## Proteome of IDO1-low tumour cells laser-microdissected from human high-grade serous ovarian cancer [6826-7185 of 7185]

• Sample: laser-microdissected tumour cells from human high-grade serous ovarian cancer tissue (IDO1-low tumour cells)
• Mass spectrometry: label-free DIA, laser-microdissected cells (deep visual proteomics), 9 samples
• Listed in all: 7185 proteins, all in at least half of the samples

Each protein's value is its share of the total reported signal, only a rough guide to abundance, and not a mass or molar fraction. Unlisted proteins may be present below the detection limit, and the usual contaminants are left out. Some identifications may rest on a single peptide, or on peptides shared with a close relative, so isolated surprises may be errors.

Rank	Gene	Protein id	Protein	Amount (ppm)	Found in
6826	SEMA3B	Q13214	Semaphorin-3B	6.2	6/9
6827	KCT2	Q8NC54	Keratinocyte-associated transmembrane protein 2	6.2	6/9
6828	PLIN2	Q99541	Perilipin-2	6.2	5/9
6829	JAG1	P78504	Protein jagged-1	6.2	7/9
6830	CEP192	Q8TEP8	Centrosomal protein of 192 kDa	6.2	6/9
6831	ROGDI	Q9GZN7	Protein rogdi homolog	6.2	6/9
6832	KCNAB2	Q13303	Voltage-gated potassium channel subunit beta-2	6.2	6/9
6833	KLK11	Q9UBX7	Kallikrein-11	6.2	6/9
6834	PLEKHG4B	Q96PX9	Pleckstrin homology domain-containing family G member 4B	6.2	5/9
6835	ZNF3	P17036	Zinc finger protein 3	6.1	7/9
6836	FAR1	Q8WVX9	Fatty acyl-CoA reductase 1	6.1	6/9
6837	TARS3	A2RTX5	Threonine--tRNA ligase 2, cytoplasmic	6.1	5/9
6838	PWWP2A	Q96N64	PWWP domain-containing protein 2A	6.1	8/9
6839	EPS8	Q12929	Epidermal growth factor receptor kinase substrate 8	6.1	5/9
6840	GTPBP8	Q8N3Z3	GTP-binding protein 8	6.1	5/9
6841	SERPINA6	P08185	Corticosteroid-binding globulin	6.1	6/9
6842	CRADD	P78560	Death domain-containing protein CRADD	6.1	8/9
6843	DCAF10	Q5QP82	DDB1- and CUL4-associated factor 10	6.1	7/9
6844	DOCK5	Q9H7D0	Dedicator of cytokinesis protein 5	6.1	5/9
6845	PABIR1	Q96E09	PPP2R1A-PPP2R2A-interacting phosphatase regulator 1	6	7/9
6846	MAP3K5	Q99683	Mitogen-activated protein kinase kinase kinase 5	6	5/9
6847	PCDH19	Q8TAB3	Protocadherin-19	6	7/9
6848	PLEC	E9PKG0	Isoform of Q15149, Plectin	6	5/9
6849	LCORL	A0A1B0GVP4	Isoform of Q8N3X6, Ligand-dependent nuclear receptor corepressor-like protein	6	5/9
6850	TEAD4	Q15561	Transcriptional enhancer factor TEF-3	5.9	6/9
6851	CWC25	Q9NXE8	Pre-mRNA-splicing factor CWC25 homolog	5.9	8/9
6852	MTMR14	Q8NCE2	Phosphatidylinositol-3,5-bisphosphate 3-phosphatase MTMR14	5.9	8/9
6853	LIMK1	P53667	LIM domain kinase 1	5.9	6/9
6854	ZNF639	Q9UID6	Zinc finger protein 639	5.9	8/9
6855	AP4S1	Q9Y587	AP-4 complex subunit sigma-1	5.9	8/9
6856	MRNIP	Q6NTE8	MRN complex-interacting protein	5.9	5/9
6857	FBH1	Q8NFZ0	F-box DNA helicase 1	5.9	7/9
6858	VPS37B	Q9H9H4	Vacuolar protein sorting-associated protein 37B	5.8	9/9
6859	OGN	P20774	Mimecan	5.8	6/9
6860	C15orf40	Q8WUR7	UPF0235 protein C15orf40	5.8	6/9
6861	B4GALT4	O60513	Beta-1,4-galactosyltransferase 4	5.8	6/9
6862	TCF25	Q9BQ70	Ribosome quality control complex subunit TCF25	5.8	6/9
6863	DOCK2	Q92608	Dedicator of cytokinesis protein 2	5.8	6/9
6864	RBMXL1	Q96E39	RNA binding motif protein, X-linked-like-1	5.8	7/9
6865	PINX1	Q96BK5	PIN2/TERF1-interacting telomerase inhibitor 1	5.8	7/9
6866	RTL8C/RTL8A	A6ZKI3	Retrotransposon Gag-like protein 8C	5.7	5/9
6867	ACBD7	Q8N6N7	Acyl-CoA-binding domain-containing protein 7	5.7	6/9
6868	MAPK6	Q16659	Mitogen-activated protein kinase 6	5.7	5/9
6869	ENTPD5	O75356	Nucleoside diphosphate phosphatase ENTPD5	5.7	6/9
6870	EVL	Q9UI08	Ena/VASP-like protein	5.7	7/9
6871	TENT4B	Q8NDF8	Terminal nucleotidyltransferase 4B	5.7	8/9
6872	TENM4	Q6N022	Teneurin-4	5.7	5/9
6873	MTARC1	Q5VT66	Mitochondrial amidoxime-reducing component 1	5.7	8/9
6874	HMBOX1	Q6NT76	Homeobox-containing protein 1	5.7	6/9
6875	BNC2	Q6ZN30	Zinc finger protein basonuclin-2	5.7	5/9
6876	CYRIA	Q9H0Q0	CYFIP-related Rac1 interactor A	5.7	6/9
6877	EPHA2	P29317	Ephrin type-A receptor 2	5.7	8/9
6878	SNRNP35	Q16560	U11/U12 small nuclear ribonucleoprotein 35 kDa protein	5.7	9/9
6879	AUTS2	Q8WXX7	Autism susceptibility gene 2 protein	5.7	5/9
6880	HEATR5A	Q86XA9	HEAT repeat-containing protein 5A	5.7	9/9
6881	SPRY1	O43609	Protein sprouty homolog 1	5.6	8/9
6882	RGS12	O14924	Regulator of G-protein signaling 12	5.6	9/9
6883	RILP	Q96NA2	Rab-interacting lysosomal protein	5.6	7/9
6884	MPLKIP	Q8TAP9	M-phase-specific PLK1-interacting protein	5.6	8/9
6885	KIF16B	Q96L93	Kinesin-like protein KIF16B	5.6	7/9
6886	MB21D2	Q8IYB1	Nucleotidyltransferase MB21D2	5.6	5/9
6887	TIFA	Q96CG3	TRAF-interacting protein with FHA domain-containing protein A	5.6	5/9
6888	NGRN	Q9NPE2	Neugrin	5.6	5/9
6889	AOC1	P19801	Diamine oxidase [copper-containing]	5.6	5/9
6890	CES2	O00748	Cocaine esterase	5.6	6/9
6891	WEE1	P30291	Wee1-like protein kinase	5.6	6/9
6892	ATXN1	P54253	Ataxin-1	5.6	5/9
6893	AMN1	Q8IY45	Protein AMN1 homolog	5.5	6/9
6894	ZFY/ZFX	P08048	Zinc finger Y-chromosomal protein	5.5	5/9
6895	FAM177A1	Q8N128	Protein FAM177A1	5.5	6/9
6896	CHPT1	Q8WUD6	Cholinephosphotransferase 1	5.5	7/9
6897	SARM1	Q6SZW1	NAD(+) hydrolase SARM1	5.5	5/9
6898	EVA1A	Q9H8M9	Protein eva-1 homolog A	5.5	6/9
6899	ZBTB40	Q9NUA8	Zinc finger and BTB domain-containing protein 40	5.5	5/9
6900	TGFB2	P61812	Transforming growth factor beta-2 proprotein	5.5	7/9
6901	USP30	Q70CQ3	Ubiquitin carboxyl-terminal hydrolase 30	5.5	5/9
6902	CTSL	P07711	Procathepsin L	5.5	6/9
6903	ELMO1	Q92556	Engulfment and cell motility protein 1	5.4	5/9
6904	DCP2	Q8IU60	m7GpppN-mRNA hydrolase	5.4	8/9
6905	FBXL15	Q9H469	F-box/LRR-repeat protein 15	5.4	7/9
6906	YIF1B	Q5BJH7	Protein YIF1B	5.4	6/9
6907	SMG6	Q86US8	Telomerase-binding protein EST1A	5.4	5/9
6908	TUT4	Q5TAX3	Terminal uridylyltransferase 4	5.4	9/9
6909	HECA	Q9UBI9	Headcase protein homolog	5.4	7/9
6910	SNUPN	O95149	Snurportin-1	5.4	5/9
6911	C1GALT1C1	Q96EU7	C1GALT1-specific chaperone 1	5.4	6/9
6912	INPP5K	Q9BT40	Inositol polyphosphate 5-phosphatase K	5.4	8/9
6913	NUAK2	Q9H093	NUAK family SNF1-like kinase 2	5.4	6/9
6914	PRSS33	Q8NF86	Serine protease 33	5.4	5/9
6915	IQCB1	Q15051	IQ calmodulin-binding motif-containing protein 1	5.4	6/9
6916	HOXA5	P20719	Homeobox protein Hox-A5	5.4	5/9
6917	DCLK1	O15075	Serine/threonine-protein kinase DCLK1	5.4	6/9
6918	MPZL2	O60487	Myelin protein zero-like protein 2	5.4	5/9
6919	FAM210B	Q96KR6	Protein FAM210B, mitochondrial	5.4	8/9
6920	RAB19	A4D1S5	Ras-related protein Rab-19	5.3	5/9
6921	HOMER2	Q9NSB8	Homer protein homolog 2	5.3	6/9
6922	CSMD1	Q96PZ7	CUB and sushi domain-containing protein 1	5.3	5/9
6923	DGKZ	Q13574	Diacylglycerol kinase zeta	5.3	9/9
6924	RESF1	Q9HCM1	Retroelement silencing factor 1	5.3	7/9
6925	FLRT3	Q9NZU0	Leucine-rich repeat transmembrane protein FLRT3	5.3	5/9
6926	CPE	P16870	Carboxypeptidase E	5.3	6/9
6927	SLC39A1	Q9NY26	Zinc transporter ZIP1	5.2	6/9
6928	RAPGEF1	Q13905	Rap guanine nucleotide exchange factor 1	5.2	9/9
6929	AVEN	Q9NQS1	Cell death regulator Aven	5.2	6/9
6930	PUS10	Q3MIT2	tRNA pseudouridine synthase Pus10	5.2	5/9
6931	RMDN2	Q96LZ7	Regulator of microtubule dynamics protein 2	5.2	7/9
6932	KLKB1	P03952	Plasma kallikrein	5.2	5/9
6933	PADI1	Q9ULC6	Protein-arginine deiminase type-1	5.2	5/9
6934	ITPR1	Q14643	Inositol 1,4,5-trisphosphate-gated calcium channel ITPR1	5.2	7/9
6935	ARL2BP	Q9Y2Y0	ADP-ribosylation factor-like protein 2-binding protein	5.2	5/9
6936	SNX30	Q5VWJ9	Sorting nexin-30	5.2	6/9
6937	EPB41L3	Q9Y2J2	Band 4.1-like protein 3	5.2	6/9
6938	INSR	P06213	Insulin receptor	5.1	6/9
6939	RRAGB	Q5VZM2	Ras-related GTP-binding protein B	5.1	7/9
6940	NHS	Q6T4R5	Actin remodeling regulator NHS	5.1	6/9
6941	TXNDC16	Q9P2K2	Thioredoxin domain-containing protein 16	5.1	9/9
6942	ULK3	Q6PHR2	Serine/threonine-protein kinase ULK3	5.1	8/9
6943	SUPT3H	O75486	Transcription initiation protein SPT3 homolog	5.1	7/9
6944	SERPINA4	P29622	Kallistatin	5.1	7/9
6945	NFATC1	O95644	Nuclear factor of activated T-cells, cytoplasmic 1	5.1	6/9
6946	KAT2B	Q92831	Histone acetyltransferase KAT2B	5.1	6/9
6947	PARVB	Q9HBI1	Beta-parvin	5.1	7/9
6948	UPP1	Q16831	Uridine phosphorylase 1	5	5/9
6949	DDX11L8/DDX11	A8MPP1	Putative ATP-dependent DNA helicase DDX11-like protein 8	5	7/9
6950	NPAT	Q14207	Protein NPAT	5	6/9
6951	MAPKAPK3	Q16644	MAP kinase-activated protein kinase 3	5	6/9
6952	TAB2	Q9NYJ8	TGF-beta-activated kinase 1 and MAP3K7-binding protein 2	5	6/9
6953	HOXD4	P09016	Homeobox protein Hox-D4	5	5/9
6954	ANKMY2	Q8IV38	Ankyrin repeat and MYND domain-containing protein 2	5	8/9
6955	SLC25A44	Q96H78	Solute carrier family 25 member 44	5	6/9
6956	DHX58	Q96C10	ATP-dependent RNA helicase DHX58	5	6/9
6957	TMEM51	Q9NW97	Transmembrane protein 51	5	6/9
6958	PLEKHM2	Q8IWE5	Pleckstrin homology domain-containing family M member 2	4.9	6/9
6959	ZNF7	P17097	Zinc finger protein 7	4.9	8/9
6960	AS3MT	Q9HBK9	Arsenite methyltransferase	4.9	6/9
6961	ASNSD1	Q9NWL6	Asparagine synthetase domain-containing protein 1	4.9	6/9
6962	SLC2A10	O95528	Solute carrier family 2, facilitated glucose transporter member 10	4.9	7/9
6963	TTI2	Q6NXR4	TELO2-interacting protein 2	4.9	8/9
6964	DOCK11	Q5JSL3	Dedicator of cytokinesis protein 11	4.9	5/9
6965	ZNF268	Q14587	Zinc finger protein 268	4.9	5/9
6966	JMY	Q8N9B5	Junction-mediating and -regulatory protein	4.9	6/9
6967	IFRD1	O00458	Interferon-related developmental regulator 1	4.9	6/9
6968	CROT	Q9UKG9	Peroxisomal carnitine O-octanoyltransferase	4.9	6/9
6969	LYSMD2	Q8IV50	LysM and putative peptidoglycan-binding domain-containing protein 2	4.9	5/9
6970	AGR2	O95994	Anterior gradient protein 2 homolog	4.8	5/9
6971	DAGLB	Q8NCG7	Diacylglycerol lipase-beta	4.8	6/9
6972	PLCB2	Q00722	1-phosphatidylinositol 4,5-bisphosphate phosphodiesterase beta-2	4.8	5/9
6973	PRKCQ	Q04759	Protein kinase C theta type	4.8	5/9
6974	EPN3	Q9H201	Epsin-3	4.8	7/9
6975	MIS18BP1	Q6P0N0	Mis18-binding protein 1	4.8	5/9
6976	TRMU	O75648	Mitochondrial tRNA-specific 2-thiouridylase 1	4.8	5/9
6977	PROCR	Q9UNN8	Endothelial protein C receptor	4.8	7/9
6978	SLURP2/LYNX1	P0DP57	Secreted Ly-6/uPAR domain-containing protein 2	4.8	5/9
6979	MROH6	A6NGR9	Maestro heat-like repeat-containing protein family member 6	4.8	6/9
6980	WDR7	Q9Y4E6	WD repeat-containing protein 7	4.7	8/9
6981	SCD5	Q86SK9	Stearoyl-CoA desaturase 5	4.7	7/9
6982	B3GLCT	Q6Y288	Beta-1,3-glucosyltransferase	4.7	5/9
6983	MAP3K6	O95382	Mitogen-activated protein kinase kinase kinase 6	4.7	5/9
6984	EPC2	Q52LR7	Enhancer of polycomb homolog 2	4.7	6/9
6985	CARD16	Q5EG05	Caspase recruitment domain-containing protein 16	4.7	6/9
6986	RAVER2	Q9HCJ3	Ribonucleoprotein PTB-binding 2	4.7	5/9
6987	STXBP4	Q6ZWJ1	Syntaxin-binding protein 4	4.7	6/9
6988	RUNX1	Q01196	Runt-related transcription factor 1	4.6	5/9
6989	PPP1R3E	Q9H7J1	Protein phosphatase 1 regulatory subunit 3E	4.6	5/9
6990	PLEK	P08567	Pleckstrin	4.6	6/9
6991	CACNB3	P54284	Voltage-dependent L-type calcium channel subunit beta-3	4.6	7/9
6992	MME	P08473	Neprilysin	4.6	5/9
6993	VAMP4	O75379	Vesicle-associated membrane protein 4	4.6	5/9
6994	RCOR2	Q8IZ40	REST corepressor 2	4.6	6/9
6995	MAPKAP1	Q9BPZ7	Target of rapamycin complex 2 subunit MAPKAP1	4.6	7/9
6996	SCN2A	Q99250	Sodium channel protein type 2 subunit alpha	4.5	6/9
6997	NCOA7	Q8NI08	Nuclear receptor coactivator 7	4.5	6/9
6998	NAAA	Q02083	N-acylethanolamine-hydrolyzing acid amidase	4.5	5/9
6999	ARAP2	Q8WZ64	Arf-GAP with Rho-GAP domain, ANK repeat and PH domain-containing protein 2	4.5	5/9
7000	AR	P10275	Androgen receptor	4.5	5/9
7001	UQCC2	Q9BRT2	Ubiquinol-cytochrome c reductase complex assembly factor 2	4.5	5/9
7002	RASA2	Q15283	Ras GTPase-activating protein 2	4.5	7/9
7003	NABP2	Q9BQ15	SOSS complex subunit B1	4.5	8/9
7004	CTTNBP2	Q8WZ74	Cortactin-binding protein 2	4.5	5/9
7005	SLC9A6	Q92581	Sodium/hydrogen exchanger 6	4.4	6/9
7006	DVL1/DVL1P1	O14640	Segment polarity protein dishevelled homolog DVL-1	4.4	6/9
7007	YOD1	Q5VVQ6	Ubiquitin thioesterase OTU1	4.4	6/9
7008	SCEL	O95171	Sciellin	4.4	5/9
7009	ZFYVE21	Q9BQ24	Zinc finger FYVE domain-containing protein 21	4.4	5/9
7010	HACD4	Q5VWC8	Very-long-chain (3R)-3-hydroxyacyl-CoA dehydratase 4	4.4	8/9
7011	AP5Z1	O43299	AP-5 complex subunit zeta-1	4.4	7/9
7012	CDS1	Q92903	Phosphatidate cytidylyltransferase 1	4.4	6/9
7013	ANKRD22	Q5VYY1	Ankyrin repeat domain-containing protein 22	4.3	5/9
7014	SDHAF2	Q9NX18	Succinate dehydrogenase assembly factor 2, mitochondrial	4.3	6/9
7015	MASTL	Q96GX5	Serine/threonine-protein kinase greatwall	4.3	7/9
7016	RAD17	O75943	Cell cycle checkpoint protein RAD17	4.3	5/9
7017	SLC39A14	Q15043	Metal cation symporter ZIP14	4.3	5/9
7018	C14orf93	Q9H972	Uncharacterized protein C14orf93	4.3	7/9
7019	ROR2	Q01974	Tyrosine-protein kinase transmembrane receptor ROR2	4.3	6/9
7020	TRMT61B	Q9BVS5	tRNA (adenine(58)-N(1))-methyltransferase, mitochondrial	4.3	6/9
7021	PCDH7	O60245	Protocadherin-7	4.3	5/9
7022	C19orf53	Q9UNZ5	Leydig cell tumor 10 kDa protein homolog	4.3	6/9
7023	CHST6	Q9GZX3	Carbohydrate sulfotransferase 6	4.2	5/9
7024	APBB1IP	Q7Z5R6	Amyloid beta A4 precursor protein-binding family B member 1-interacting protein	4.2	5/9
7025	TRPC4AP	Q8TEL6	Short transient receptor potential channel 4-associated protein	4.1	8/9
7026	TMCO6	Q96DC7	Transmembrane and coiled-coil domain-containing protein 6	4.1	5/9
7027	ASB7	Q9H672	Ankyrin repeat and SOCS box protein 7	4.1	6/9
7028	USP35	Q9P2H5	Ubiquitin carboxyl-terminal hydrolase 35	4.1	6/9
7029	PRTN3	P24158	Myeloblastin	4.1	6/9
7030	CDKN1C	P49918	Cyclin-dependent kinase inhibitor 1C	4.1	5/9
7031	DCLK2	Q8N568	Serine/threonine-protein kinase DCLK2	4.1	6/9
7032	SLC4A7	Q9Y6M7	Sodium bicarbonate cotransporter 3	4.1	6/9
7033	ZNF189	O75820	Zinc finger protein 189	4.1	7/9
7034	TFDP2	Q14188	Transcription factor Dp-2	4.1	6/9
7035	PIAS4	Q8N2W9	E3 SUMO-protein ligase PIAS4	4.1	5/9
7036	ZMYM1	Q5SVZ6	Zinc finger MYM-type protein 1	4.1	5/9
7037	MAPKBP1	O60336	Mitogen-activated protein kinase-binding protein 1	4.1	5/9
7038	NSUN3	Q9H649	tRNA (cytosine(34)-C(5))-methyltransferase, mitochondrial	4.1	8/9
7039	ADGRV1	Q8WXG9	Adhesion G-protein coupled receptor V1	4	6/9
7040	BIRC5	O15392	Baculoviral IAP repeat-containing protein 5	4	5/9
7041	TGFB1	P01137	Transforming growth factor beta-1 proprotein	4	6/9
7042	NFYA	P23511	Nuclear transcription factor Y subunit alpha	4	6/9
7043	MTERF4	Q7Z6M4	Transcription termination factor 4, mitochondrial	4	5/9
7044	RARG	P13631	Retinoic acid receptor gamma	4	5/9
7045	TSC1	Q92574	Hamartin	4	6/9
7046	KLHDC9	Q8NEP7	Kelch domain-containing protein 9	4	5/9
7047	NRP1	O14786	Neuropilin-1	4	6/9
7048	ATP11C	Q8NB49	Phospholipid-transporting ATPase IG	3.9	5/9
7049	TERF1	P54274	Telomeric repeat-binding factor 1	3.9	6/9
7050	ZNF444	Q8N0Y2	Zinc finger protein 444	3.9	5/9
7051	FHIP1B	Q8N612	FHF complex subunit HOOK-interacting protein 1B	3.9	8/9
7052	NFKBIE	O00221	NF-kappa-B inhibitor epsilon	3.9	6/9
7053	PIP5K1A	Q99755	Phosphatidylinositol 4-phosphate 5-kinase type-1 alpha	3.9	6/9
7054	SNCA	P37840	Alpha-synuclein	3.8	5/9
7055	MAPK7	Q13164	Mitogen-activated protein kinase 7	3.8	6/9
7056	MAD2L1BP	Q15013	MAD2L1-binding protein	3.8	5/9
7057	SCARF2	Q96GP6	Scavenger receptor class F member 2	3.8	5/9
7058	DPP8	Q6V1X1	Dipeptidyl peptidase 8	3.8	5/9
7059	AREL1	O15033	Apoptosis-resistant E3 ubiquitin protein ligase 1	3.8	7/9
7060	IFT43	Q96FT9	Intraflagellar transport protein 43 homolog	3.8	6/9
7061	FPGT	O14772	Fucose-1-phosphate guanylyltransferase	3.7	5/9
7062	WDR47	O94967	WD repeat-containing protein 47	3.7	6/9
7063	RSPRY1	Q96DX4	RING finger and SPRY domain-containing protein 1	3.7	6/9
7064	NPL	Q9BXD5	N-acetylneuraminate lyase	3.7	5/9
7065	SCARB1	Q8WTV0	Scavenger receptor class B member 1	3.7	5/9
7066	BSPRY	Q5W0U4	B box and SPRY domain-containing protein	3.7	5/9
7067	SZT2	Q5T011	KICSTOR complex protein SZT2	3.7	6/9
7068	CRMP1	Q14194	Dihydropyrimidinase-related protein 1	3.7	5/9
7069	LRIF1	Q5T3J3	Ligand-dependent nuclear receptor-interacting factor 1	3.6	7/9
7070	TUBA8	Q9NY65	Tubulin alpha-8 chain	3.6	5/9
7071	MTNAP1	Q9BSJ5	Mitochondrial nucleoid-associated protein 1	3.6	6/9
7072	KIFC3	Q9BVG8	Kinesin-like protein KIFC3	3.6	5/9
7073	MREG	Q8N565	Melanoregulin	3.6	5/9
7074	RASAL2	Q9UJF2	Ras GTPase-activating protein nGAP	3.6	7/9
7075	SGTB	Q96EQ0	Small glutamine-rich tetratricopeptide repeat-containing protein beta	3.5	5/9
7076	SLC25A35	Q3KQZ1	Solute carrier family 25 member 35	3.5	6/9
7077	PHF21A	Q96BD5	PHD finger protein 21A	3.5	6/9
7078	KIAA0930	Q6ICG6	Uncharacterized protein KIAA0930	3.5	5/9
7079	RWDD2B	P57060	RWD domain-containing protein 2B	3.5	5/9
7080	KCMF1	Q9P0J7	E3 ubiquitin-protein ligase KCMF1	3.5	6/9
7081	SNAPC2	Q13487	snRNA-activating protein complex subunit 2	3.4	5/9
7082	PNMA8B	Q9ULN7	Paraneoplastic antigen-like protein 8B	3.4	6/9
7083	GLCE	O94923	D-glucuronyl C5-epimerase	3.4	5/9
7084	WDTC1	Q8N5D0	WD and tetratricopeptide repeats protein 1	3.4	5/9
7085	LRRN2	O75325	Leucine-rich repeat neuronal protein 2	3.4	5/9
7086	MAGI3	Q5TCQ9	Membrane-associated guanylate kinase, WW and PDZ domain-containing protein 3	3.4	6/9
7087	ASH1L	Q9NR48	Histone-lysine N-methyltransferase ASH1L	3.4	8/9
7088	TCTN2	Q96GX1	Tectonic-2	3.4	5/9
7089	RAD18	Q9NS91	E3 ubiquitin-protein ligase RAD18	3.3	5/9
7090	ZNF688	P0C7X2	Zinc finger protein 688	3.3	6/9
7091	GALNT14	Q96FL9	Polypeptide N-acetylgalactosaminyltransferase 14	3.3	5/9
7092	URGCP	Q8TCY9	Up-regulator of cell proliferation	3.3	7/9
7093	PACC1	Q9H813	Proton-activated chloride channel	3.3	6/9
7094	C2CD2L	O14523	Phospholipid transfer protein C2CD2L	3.3	7/9
7095	VPS13D	Q5THJ4	Intermembrane lipid transfer protein VPS13D	3.2	5/9
7096	GINS4	Q9BRT9	DNA replication complex GINS protein SLD5	3.2	5/9
7097	MIB1	Q86YT6	E3 ubiquitin-protein ligase MIB1	3.2	6/9
7098	ZSCAN26	Q16670	Zinc finger and SCAN domain-containing protein 26	3.2	5/9
7099	NEK3	P51956	Serine/threonine-protein kinase Nek3	3.2	6/9
7100	ALMS1	Q8TCU4	Centrosome-associated protein ALMS1	3.2	5/9
7101	TTF1	Q15361	Transcription termination factor 1	3.2	5/9
7102	ADAMTS1	Q9UHI8	A disintegrin and metalloproteinase with thrombospondin motifs 1	3.2	5/9
7103	ULK1	O75385	Serine/threonine-protein kinase ULK1	3.2	5/9
7104	C1QB	P02746	Complement C1q subcomponent subunit B	3.2	5/9
7105	TEX261	Q6UWH6	Protein TEX261	3.1	7/9
7106	CDC26	Q8NHZ8	Anaphase-promoting complex subunit CDC26	3.1	5/9
7107	HOXD3	P31249	Homeobox protein Hox-D3	3.1	5/9
7108	DAPK1	P53355	Death-associated protein kinase 1	3.1	5/9
7109	GSTCD	Q8NEC7	Glutathione S-transferase C-terminal domain-containing protein	3.1	9/9
7110	NUDT6	P53370	Nucleoside diphosphate-linked moiety X motif 6	3.1	5/9
7111	ERCC6L	Q2NKX8	DNA excision repair protein ERCC-6-like	3.1	5/9
7112	TXNIP	Q9H3M7	Thioredoxin-interacting protein	3	6/9
7113	CLIC3	O95833	Chloride intracellular channel protein 3	3	5/9
7114	ARHGAP30	Q7Z6I6	Rho GTPase-activating protein 30	3	5/9
7115	RNF13	O43567	E3 ubiquitin-protein ligase RNF13	3	5/9
7116	NKIRAS1	Q9NYS0	NF-kappa-B inhibitor-interacting Ras-like protein 1	3	6/9
7117	MAST4	O15021	Microtubule-associated serine/threonine-protein kinase 4	3	5/9
7118	RAD51C	O43502	DNA repair protein RAD51 homolog 3	3	7/9
7119	FIGN	Q5HY92	Fidgetin	3	5/9
7120	KCTD21	Q4G0X4	BTB/POZ domain-containing protein KCTD21	3	5/9
7121	FEZ2	Q9UHY8	Fasciculation and elongation protein zeta-2	2.9	6/9
7122	RGPD5	Q99666	RANBP2-like and GRIP domain-containing protein 5/6	2.9	6/9
7123	TMEM219	Q86XT9	Insulin-like growth factor-binding protein 3 receptor	2.9	7/9
7124	IRF5	Q13568	Interferon regulatory factor 5	2.9	5/9
7125	BCKDHB	P21953	2-oxoisovalerate dehydrogenase subunit beta, mitochondrial	2.9	5/9
7126	DOLK	Q9UPQ8	Dolichol kinase	2.9	6/9
7127	FBRS	Q9HAH7	Probable fibrosin-1	2.9	5/9
7128	ARHGAP9	Q9BRR9	Rho GTPase-activating protein 9	2.9	5/9
7129	CILP	O75339	Cartilage intermediate layer protein 1	2.9	5/9
7130	DYNC2I1	Q8WVS4	Cytoplasmic dynein 2 intermediate chain 1	2.9	7/9
7131	ELOVL1	Q9BW60	Very long chain fatty acid elongase 1	2.8	7/9
7132	SIK2	Q9H0K1	Serine/threonine-protein kinase SIK2	2.8	5/9
7133	ADGRG2	Q8IZP9	Adhesion G-protein coupled receptor G2	2.8	5/9
7134	HS6ST1	O60243	Heparan-sulfate 6-O-sulfotransferase 1	2.7	5/9
7135	TMEM14C	Q9P0S9	Transmembrane protein 14C	2.7	5/9
7136	GGT6	Q6P531	Glutathione hydrolase 6	2.7	6/9
7137	MAGIX	Q9H6Y5	PDZ domain-containing protein MAGIX	2.7	5/9
7138	MAGI1	Q96QZ7	Membrane-associated guanylate kinase, WW and PDZ domain-containing protein 1	2.7	5/9
7139	TIPIN	Q9BVW5	TIMELESS-interacting protein	2.7	5/9
7140	FRK	P42685	Tyrosine-protein kinase FRK	2.7	5/9
7141	PLXNA2	O75051	Plexin-A2	2.6	5/9
7142	RFXANK	O14593	DNA-binding protein RFXANK	2.6	6/9
7143	TROAP	Q12815	Tastin	2.6	7/9
7144	B3GNT3	Q9Y2A9	N-acetyllactosaminide beta-1,3-N-acetylglucosaminyltransferase 3	2.6	5/9
7145	UBC	F5H265	Isoform of P0CG48, Polyubiquitin-C	2.6	5/9
7146	UBASH3B	Q8TF42	Ubiquitin-associated and SH3 domain-containing protein B	2.6	5/9
7147	NCAPD3	P42695	Condensin-2 complex subunit D3	2.5	6/9
7148	CHI3L2	Q15782	Chitinase-3-like protein 2	2.5	5/9
7149	KBTBD11	O94819	Kelch repeat and BTB domain-containing protein 11	2.5	5/9
7150	PRR14L	Q5THK1	Protein PRR14L	2.4	5/9
7151	GDPD1	Q8N9F7	Lysophospholipase D GDPD1	2.4	5/9
7152	SVIP	Q8NHG7	Small VCP/p97-interacting protein	2.3	6/9
7153	C1orf43	Q9BWL3	Protein C1orf43	2.3	5/9
7154	PRH1	A0A087WV42	Isoform of P02810, Salivary acidic proline-rich phosphoprotein 1/2	2.3	7/9
7155	SGMS1	Q86VZ5	Phosphatidylcholine:ceramide cholinephosphotransferase 1	2.3	5/9
7156	PRB4/PRB3	P10163	Basic salivary proline-rich protein 4	2.3	5/9
7157	MIF4GD	A9UHW6	MIF4G domain-containing protein	2.3	8/9
7158	SLC49A4	Q96SL1	Solute carrier family 49 member 4	2.3	5/9
7159	AMMECR1	Q9Y4X0	Nuclear protein AMMECR1	2.3	5/9
7160	STK11	Q15831	Serine/threonine-protein kinase STK11	2.2	5/9
7161	MCRIP2	Q9BUT9	MAPK regulated corepressor interacting protein 2	2.2	5/9
7162	IGKV2D-24/IGKV2-24	A0A075B6R9	Probable non-functional immunoglobulin kappa variable 2D-24	2.2	5/9
7163	MON1A	Q86VX9	Vacuolar fusion protein MON1 homolog A	2.2	6/9
7164	TPCN1	Q9ULQ1	Two pore channel protein 1	2.1	6/9
7165	MAP3K21	Q5TCX8	Mitogen-activated protein kinase kinase kinase 21	2.1	5/9
7166	LZTR1	Q8N653	Leucine-zipper-like transcriptional regulator 1	2.1	5/9
7167	ZNF791	Q3KP31	Zinc finger protein 791	2.1	5/9
7168	ARHGEF3	Q9NR81	Rho guanine nucleotide exchange factor 3	2	5/9
7169	RFX7	Q2KHR2	DNA-binding protein RFX7	2	5/9
7170	ELF2	Q15723	ETS-related transcription factor Elf-2	1.9	5/9
7171	SEC61A2	Q9H9S3	Protein transport protein Sec61 subunit alpha isoform 2	1.9	5/9
7172	ABHD3	Q8WU67	Phospholipase ABHD3	1.9	5/9
7173	SH3BP5L	Q7L8J4	SH3 domain-binding protein 5-like	1.9	6/9
7174	PRDM15	P57071	PR domain zinc finger protein 15	1.9	5/9
7175	GPR180	Q86V85	Integral membrane protein GPR180	1.9	5/9
7176	GAL3ST3	Q96A11	Galactose-3-O-sulfotransferase 3	1.8	5/9
7177	DUSP9	Q99956	Dual specificity protein phosphatase 9	1.8	5/9
7178	PLAAT3	P53816	Phospholipase A and acyltransferase 3	1.7	5/9
7179	ERICH5	Q6P6B1	Glutamate-rich protein 5	1.7	5/9
7180	AFMID	Q63HM1	Kynurenine formamidase	1.6	5/9
7181	CAMK1	Q14012	Calcium/calmodulin-dependent protein kinase type 1	1.6	5/9
7182	APBB2	Q92870	Amyloid beta precursor protein binding family B member 2	1.4	5/9
7183	CEP85	Q6P2H3	Centrosomal protein of 85 kDa	1.3	5/9
7184	NDST2	P52849	Bifunctional heparan sulfate N-deacetylase/N-sulfotransferase 2	1.1	5/9
7185	BTBD9	Q96Q07	BTB/POZ domain-containing protein 9	0.94	5/9